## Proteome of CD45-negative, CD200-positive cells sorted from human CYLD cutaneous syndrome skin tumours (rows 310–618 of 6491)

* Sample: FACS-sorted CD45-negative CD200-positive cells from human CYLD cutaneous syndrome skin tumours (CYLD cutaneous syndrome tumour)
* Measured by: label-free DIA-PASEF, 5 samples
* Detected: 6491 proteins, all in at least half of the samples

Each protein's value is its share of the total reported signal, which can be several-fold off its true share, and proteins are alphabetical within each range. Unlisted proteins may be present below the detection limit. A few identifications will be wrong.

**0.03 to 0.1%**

| gene | protein |
| --- | --- |
| ABHD14B | Putative protein-lysine deacylase ABHD14B |
| ACAA2 | 3-ketoacyl-CoA thiolase, mitochondrial |
| ACADM | Medium-chain specific acyl-CoA dehydrogenase, mitochondrial |
| ACAT1 | Acetyl-CoA acetyltransferase, mitochondrial |
| ACOT1 | Acyl-coenzyme A thioesterase 1 |
| ACOT2/ACOT1 | Acyl-coenzyme A thioesterase 2, mitochondrial |
| ACTR3 | Actin-related protein 3 |
| ADH5 | Alcohol dehydrogenase class-3 |
| AFG3L2 | Mitochondrial inner membrane m-AAA protease component AFG3L2 |
| AIFM1 | Apoptosis-inducing factor 1, mitochondrial |
| AK2 | Adenylate kinase 2, mitochondrial |
| AKR1A1 | Aldo-keto reductase family 1 member A1 |
| AKR1B1 | Aldo-keto reductase family 1 member B1 |
| AKR7A2 | Aflatoxin B1 aldehyde reductase member 2 |
| ALDH5A1 | Succinate-semialdehyde dehydrogenase, mitochondrial |
| ANP32A | Acidic leucine-rich nuclear phosphoprotein 32 family member A |
| ANXA1 | Annexin A1 |
| ANXA4 | Annexin A4 |
| AP2S1 | AP-2 complex subunit sigma |
| API5 | Apoptosis inhibitor 5 |
| ARF3/ARF1 | ADP-ribosylation factor 3 |
| ARF4/ARF5 | ADP-ribosylation factor 4 |
| ARL8B | ADP-ribosylation factor-like protein 8B |
| ARPC2 | Actin-related protein 2/3 complex subunit 2 |
| ARPC3 | Actin-related protein 2/3 complex subunit 3 |
| ARPC4 | Actin-related protein 2/3 complex subunit 4 |
| ARPC5 | Actin-related protein 2/3 complex subunit 5 |
| ASPH | Aspartyl/asparaginyl beta-hydroxylase |
| ATP1B1 | Sodium/potassium-transporting ATPase subunit beta-1 |
| ATP5ME | ATP synthase F(0) complex subunit e, mitochondrial |
| ATP5MG | ATP synthase F(0) complex subunit g, mitochondrial |
| ATP5PB | ATP synthase peripheral stalk subunit b, mitochondrial |
| ATP5PD | ATP synthase peripheral stalk subunit d, mitochondrial |
| BCLAF1 | Bcl-2-associated transcription factor 1 |
| BLTP2 | Bridge-like lipid transfer protein family member 2 |
| BUB3 | Mitotic checkpoint protein BUB3 |
| C8orf82 | UPF0598 protein C8orf82 |
| CALR | Calreticulin |
| CALU | Calumenin |
| CAND1 | Cullin-associated NEDD8-dissociated protein 1 |
| CAPG | Macrophage-capping protein |
| CAPN1 | Calpain-1 catalytic subunit |
| CAPZA2/CAPZA1 | F-actin-capping protein subunit alpha-2 |
| CCAR2 | Cell cycle and apoptosis regulator protein 2 |
| CCT3 | T-complex protein 1 subunit gamma |
| CCT4 | T-complex protein 1 subunit delta |
| CDC5L | Cell division cycle 5-like protein |
| CELF2 | CUGBP Elav-like family member 2 |
| CHD4 | Chromodomain-helicase-DNA-binding protein 4 |
| CIRBP | Cold-inducible RNA-binding protein |
| CLTCL1/CLTC | Clathrin heavy chain 2 |
| CNDP2 | Cytosolic non-specific dipeptidase |
| COL17A1 | Collagen alpha-1(XVII) chain |
| COLGALT1 | Procollagen galactosyltransferase 1 |
| COMT | Catechol O-methyltransferase |
| COX4I1 | Cytochrome c oxidase subunit 4 isoform 1, mitochondrial |
| COX6C | Cytochrome c oxidase subunit 6C |
| CRYAB | Alpha-crystallin B chain |
| CRYZ | Quinone oxidoreductase |
| CSE1L | Exportin-2 |
| CSRP1 | Cysteine and glycine-rich protein 1 |
| CTNNA1 | Catenin alpha-1 |
| CTNNA2/CTNNA1 | Catenin alpha-2 |
| CTNND1 | Catenin delta-1 |
| CTSZ | Cathepsin Z |
| CTTN | Src substrate cortactin |
| CYB5R1 | NADH-cytochrome b5 reductase 1 |
| CYB5R3 | NADH-cytochrome b5 reductase 3 |
| DCXR | L-xylulose reductase |
| DDB1 | DNA damage-binding protein 1 |
| DDT | D-dopachrome decarboxylase |
| DDX39B | Spliceosome RNA helicase DDX39B |
| DDX5 | Probable ATP-dependent RNA helicase DDX5 |
| DHX15 | ATP-dependent RNA helicase DHX15 |
| DKC1 | H/ACA ribonucleoprotein complex subunit DKC1 |
| DLAT | Dihydrolipoyllysine-residue acetyltransferase component of pyruvate dehydrogenase complex, mitochondrial |
| DLD | Dihydrolipoyl dehydrogenase, mitochondrial |
| DNPEP | Aspartyl aminopeptidase |
| DPYSL2 | Dihydropyrimidinase-related protein 2 |
| DPYSL3 | Dihydropyrimidinase-related protein 3 |
| DUT | Deoxyuridine 5'-triphosphate nucleotidohydrolase, mitochondrial |
| ECH1 | Delta(3,5)-Delta(2,4)-dienoyl-CoA isomerase, mitochondrial |
| ECI1 | Enoyl-CoA delta isomerase 1, mitochondrial |
| EEF1B2 | Elongation factor 1-beta |
| EEF1D | Elongation factor 1-delta |
| EFTUD2 | 116 kDa U5 small nuclear ribonucleoprotein component |
| EIF5A | Eukaryotic translation initiation factor 5A-1 |
| EIF6 | Eukaryotic translation initiation factor 6 |
| ELAVL1 | ELAV-like protein 1 |
| ERP29 | Endoplasmic reticulum resident protein 29 |
| ERP44 | Endoplasmic reticulum resident protein 44 |
| ETFB | Electron transfer flavoprotein subunit beta |
| FARSA | Phenylalanine--tRNA ligase alpha subunit |
| FBL | rRNA 2'-O-methyltransferase fibrillarin |
| FDXR | NADPH:adrenodoxin oxidoreductase, mitochondrial |
| FKBP9 | Peptidyl-prolyl cis-trans isomerase FKBP9 |
| FLNB | Filamin-B |
| FRMD6 | FERM domain-containing protein 6 |
| FTL | Ferritin light chain |
| FUBP1 | Far upstream element-binding protein 1 |
| GAA | Lysosomal alpha-glucosidase |
| GCN1 | Stalled ribosome sensor GCN1 |
| GDI2 | Rab GDP dissociation inhibitor beta |
| GLO1 | Lactoylglutathione lyase |
| GLOD4 | Glyoxalase domain-containing protein 4 |
| GLUD1 | Glutamate dehydrogenase 1, mitochondrial |
| GNAI2 | Guanine nucleotide-binding protein G(i) subunit alpha-2 |
| GPI | Glucose-6-phosphate isomerase |
| GRHPR | Glyoxylate reductase/hydroxypyruvate reductase |
| GSN | Gelsolin |
| GSS | Glutathione synthetase |
| GSTO1 | Glutathione S-transferase omega-1 |
| GTF2I | General transcription factor II-I |
| H1-3 | Histone H1.3 |
| HCFC1 | Host cell factor 1 |
| HDGF | Hepatoma-derived growth factor |
| HDGFL3 | Hepatoma-derived growth factor-related protein 3 |
| HEXA | Beta-hexosaminidase subunit alpha |
| HEXB | Beta-hexosaminidase subunit beta |
| HIBADH | 3-hydroxyisobutyrate dehydrogenase, mitochondrial |
| HIBCH | 3-hydroxyisobutyryl-CoA hydrolase, mitochondrial |
| HNRNPA0 | Heterogeneous nuclear ribonucleoprotein A0 |
| HNRNPAB | Heterogeneous nuclear ribonucleoprotein A/B |
| HNRNPDL | Heterogeneous nuclear ribonucleoprotein D-like |
| HNRNPF | Heterogeneous nuclear ribonucleoprotein F |
| HNRNPH1 | Heterogeneous nuclear ribonucleoprotein H |
| HNRNPH3 | Heterogeneous nuclear ribonucleoprotein H3 |
| HSD17B8 | (3R)-3-hydroxyacyl-CoA dehydrogenase |
| IARS2 | Isoleucine--tRNA ligase, mitochondrial |
| IDH2 | Isocitrate dehydrogenase [NADP], mitochondrial |
| IMMT | MICOS complex subunit MIC60 |
| IQGAP1 | Ras GTPase-activating-like protein IQGAP1 |
| ISOC1 | Isochorismatase domain-containing protein 1 |
| ISOC2 | Isochorismatase domain-containing protein 2 |
| ITGA2 | Integrin alpha-2 |
| ITGB1 | Integrin beta-1 |
| IVD | Isovaleryl-CoA dehydrogenase, mitochondrial |
| KPNB1 | Importin subunit beta-1 |
| KRT15 | Keratin, type I cytoskeletal 15 |
| KRT6B | Keratin, type II cytoskeletal 6B |
| LANCL1 | Glutathione S-transferase LANCL1 |
| LAP3 | Cytosol aminopeptidase |
| LDHB | L-lactate dehydrogenase B chain |
| LGALS7 | Galectin-7 |
| LONP1 | Lon protease homolog, mitochondrial |
| LRPPRC | Leucine-rich PPR motif-containing protein, mitochondrial |
| LRRC47 | Leucine-rich repeat-containing protein 47 |
| LSM3 | U6 snRNA-associated Sm-like protein LSm3 |
| LTA4H | Leukotriene A-4 hydrolase |
| MCCC2 | Methylcrotonoyl-CoA carboxylase beta chain, mitochondrial |
| MECP2 | Methyl-CpG-binding protein 2 |
| MLEC | Malectin |
| MOGS | Mannosyl-oligosaccharide glucosidase |
| MPST | 3-mercaptopyruvate sulfurtransferase |
| MRPS23 | Small ribosomal subunit protein mS23 |
| MSN | Moesin |
| MYL6 | Myosin light polypeptide 6 |
| NDUFA11 | NADH dehydrogenase [ubiquinone] 1 alpha subcomplex subunit 11 |
| NDUFA4 | Cytochrome c oxidase subunit NDUFA4 |
| NDUFA9 | NADH dehydrogenase [ubiquinone] 1 alpha subcomplex subunit 9, mitochondrial |
| NDUFB4 | NADH dehydrogenase [ubiquinone] 1 beta subcomplex subunit 4 |
| NDUFB6 | NADH dehydrogenase [ubiquinone] 1 beta subcomplex subunit 6 |
| NDUFS3 | NADH dehydrogenase [ubiquinone] iron-sulfur protein 3, mitochondrial |
| NNT | NAD(P) transhydrogenase, mitochondrial |
| NOP56 | Nucleolar protein 56 |
| NOP58 | Nucleolar protein 58 |
| NUCKS1 | Nuclear ubiquitous casein and cyclin-dependent kinase substrate 1 |
| NUMA1 | Nuclear mitotic apparatus protein 1 |
| NUP93 | Nuclear pore complex protein Nup93 |
| NUTF2 | Nuclear transport factor 2 |
| OCIAD1 | OCIA domain-containing protein 1 |
| OGDH | 2-oxoglutarate dehydrogenase complex component E1 |
| PA2G4 | Proliferation-associated protein 2G4 |
| PABPC1 | Polyadenylate-binding protein 1 |
| PABPN1 | Polyadenylate-binding protein 2 |
| PADI2 | Protein-arginine deiminase type-2 |
| PAFAH1B2 | Platelet-activating factor acetylhydrolase IB subunit alpha2 |
| PARP1 | Poly [ADP-ribose] polymerase 1 |
| PCYOX1 | Prenylcysteine oxidase 1 |
| PDCD6 | Programmed cell death protein 6 |
| PDHA1 | Pyruvate dehydrogenase E1 component subunit alpha, somatic form, mitochondrial |
| PDHB | Pyruvate dehydrogenase E1 component subunit beta, mitochondrial |
| PDLIM1 | PDZ and LIM domain protein 1 |
| PFKL | ATP-dependent 6-phosphofructokinase, liver type |
| PGD | 6-phosphogluconate dehydrogenase, decarboxylating |
| PGLS | 6-phosphogluconolactonase |
| PGM1 | Phosphoglucomutase-1 |
| PGRMC2 | Membrane-associated progesterone receptor component 2 |
| PHYKPL | 5-phosphohydroxy-L-lysine phospho-lyase |
| PKP1 | Plakophilin-1 |
| PLD3 | 5'-3' exonuclease PLD3 |
| PML | Protein PML |
| PPA1 | Inorganic pyrophosphatase |
| PPA2 | Inorganic pyrophosphatase 2, mitochondrial |
| PPIF | Peptidyl-prolyl cis-trans isomerase F, mitochondrial |
| PPP2R1A | Serine/threonine-protein phosphatase 2A 65 kDa regulatory subunit A alpha isoform |
| PPP2R5C | Serine/threonine-protein phosphatase 2A 56 kDa regulatory subunit gamma isoform |
| PRPF19 | Pre-mRNA-processing factor 19 |
| PSMA2 | Proteasome subunit alpha type-2 |
| PSMA4 | Proteasome subunit alpha type-4 |
| PSMA5 | Proteasome subunit alpha type-5 |
| PSMA6 | Proteasome subunit alpha type-6 |
| PSMA7 | Proteasome subunit alpha type-7 |
| PSMB4 | Proteasome subunit beta type-4 |
| PSMD5 | 26S proteasome non-ATPase regulatory subunit 5 |
| PTMA | Prothymosin alpha |
| PURA | Transcriptional activator protein Pur-alpha |
| RAB11B | Ras-related protein Rab-11B |
| RAB14 | Ras-related protein Rab-14 |
| RAB1A/RAB1B | Ras-related protein Rab-1A |
| RAB1B | Ras-related protein Rab-1B |
| RAB2A | Ras-related protein Rab-2A |
| RBBP4/RBBP7 | Histone-binding protein RBBP4 |
| RBM14 | RNA-binding protein 14 |
| RCC2 | Protein RCC2 |
| RNPS1 | RNA-binding protein with serine-rich domain 1 |
| RPA1 | Replication protein A 70 kDa DNA-binding subunit |
| RPL17 | Large ribosomal subunit protein uL22 |
| RPL18A | Large ribosomal subunit protein eL20 |
| RPL19 | Large ribosomal subunit protein eL19 |
| RPL23 | Large ribosomal subunit protein uL14 |
| RPL24 | Large ribosomal subunit protein eL24 |
| RPL29 | Large ribosomal subunit protein eL29 |
| RPL30 | Large ribosomal subunit protein eL30 |
| RPL31 | Large ribosomal subunit protein eL31 |
| RPL34 | Large ribosomal subunit protein eL34 |
| RPL35 | Large ribosomal subunit protein uL29 |
| RPL36 | Large ribosomal subunit protein eL36 |
| RPLP2 | Large ribosomal subunit protein P2 |
| RPN2 | Dolichyl-diphosphooligosaccharide--protein glycosyltransferase subunit 2 |
| RPS10 | Small ribosomal subunit protein eS10 |
| RPS14 | Small ribosomal subunit protein uS11 |
| RPS15 | Small ribosomal subunit protein uS19 |
| RPS17 | Small ribosomal subunit protein eS17 |
| RPS20 | Small ribosomal subunit protein uS10 |
| RPS24 | Small ribosomal subunit protein eS24 |
| RPS29 | Small ribosomal subunit protein uS14 |
| RPS5 | Small ribosomal subunit protein uS7 |
| RSL1D1 | Ribosomal L1 domain-containing protein 1 |
| RTCB | RNA-splicing ligase RtcB homolog |
| RUVBL1 | RuvB-like 1 |
| RUVBL2 | RuvB-like 2 |
| SARNP | SAP domain-containing ribonucleoprotein |
| SDHA | Succinate dehydrogenase [ubiquinone] flavoprotein subunit, mitochondrial |
| SEC11A | Signal peptidase complex catalytic subunit SEC11A |
| SEC22B | Vesicle-trafficking protein SEC22b |
| SEPTIN2 | Septin-2 |
| SEPTIN9 | Septin-9 |
| SERBP1 | SERPINE1 mRNA-binding protein 1 |
| SERPINB5 | Serpin B5 |
| SF3B2 | Splicing factor 3B subunit 2 |
| SF3B3 | Splicing factor 3B subunit 3 |
| SHMT2 | Serine hydroxymethyltransferase, mitochondrial |
| SLC25A1 | Tricarboxylate transport protein, mitochondrial |
| SLC25A11 | Mitochondrial 2-oxoglutarate/malate carrier protein |
| SLC25A12 | Electrogenic aspartate/glutamate antiporter SLC25A12, mitochondrial |
| SLC25A24 | Mitochondrial adenyl nucleotide antiporter SLC25A24 |
| SLC25A6 | ADP/ATP translocase 3 |
| SLC27A1 | Long-chain fatty acid transport protein 1 |
| SLIRP | SRA stem-loop-interacting RNA-binding protein, mitochondrial |
| SMC1A | Structural maintenance of chromosomes protein 1A |
| SNRNP200 | U5 small nuclear ribonucleoprotein 200 kDa helicase |
| SNRNP70 | U1 small nuclear ribonucleoprotein 70 kDa |
| SNRPA1 | U2 small nuclear ribonucleoprotein A' |
| SNRPD1 | Small nuclear ribonucleoprotein Sm D1 |
| SNU13 | NHP2-like protein 1 |
| SOD1 | Superoxide dismutase [Cu-Zn] |
| SPIRE1 | Protein spire homolog 1 |
| SPTAN1 | Spectrin alpha chain, non-erythrocytic 1 |
| SPTBN1 | Spectrin beta chain, non-erythrocytic 1 |
| SRP14 | Signal recognition particle 14 kDa protein |
| SRSF1 | Serine/arginine-rich splicing factor 1 |
| SRSF6 | Serine/arginine-rich splicing factor 6 |
| SSB | Lupus La protein |
| ST13 | Hsc70-interacting protein |
| STOM | Stomatin |
| SUCLA2 | Succinate--CoA ligase [ADP-forming] subunit beta, mitochondrial |
| SUCLG2 | Succinate--CoA ligase [GDP-forming] subunit beta, mitochondrial |
| SUN2 | SUN domain-containing protein 2 |
| SURF4 | Surfeit locus protein 4 |
| SYNCRIP | Heterogeneous nuclear ribonucleoprotein Q |
| TAGLN2 | Transgelin-2 |
| TCP1 | T-complex protein 1 subunit alpha |
| TECR | Very-long-chain enoyl-CoA reductase |
| TLN1 | Talin-1 |
| TMED10 | Transmembrane emp24 domain-containing protein 10 |
| TMEM14C | Transmembrane protein 14C |
| TMEM201 | Transmembrane protein 201 |
| TMX4 | Thioredoxin-related transmembrane protein 4 |
| TPM3/TPM1/TPM4 | Tropomyosin alpha-3 chain |
| TPM4 | Tropomyosin alpha-4 chain |
| TPP1 | Tripeptidyl-peptidase 1 |
| TRA2B | Transformer-2 protein homolog beta |
| TUBA4A | Tubulin alpha-4A chain |
| TUBB4B | Tubulin beta-4B chain |
| TXNDC5 | Thioredoxin domain-containing protein 5 |
| TXNL1 | Thioredoxin-like protein 1 |
| TYMP | Thymidine phosphorylase |
| U2AF1 | Splicing factor U2AF 35 kDa subunit |
| UBE2I | SUMO-conjugating enzyme UBC9 |
| UQCRB | Cytochrome b-c1 complex subunit 7 |
| UQCRFS1 | Cytochrome b-c1 complex subunit Rieske, mitochondrial |
| UQCRQ | Cytochrome b-c1 complex subunit 8 |
| VCL | Vinculin |
| WDR1 | WD repeat-containing protein 1 |
| XPO1 | Exportin-1 |
| YWHAE | 14-3-3 protein epsilon |
| YWHAG | 14-3-3 protein gamma |
| YWHAQ | 14-3-3 protein theta |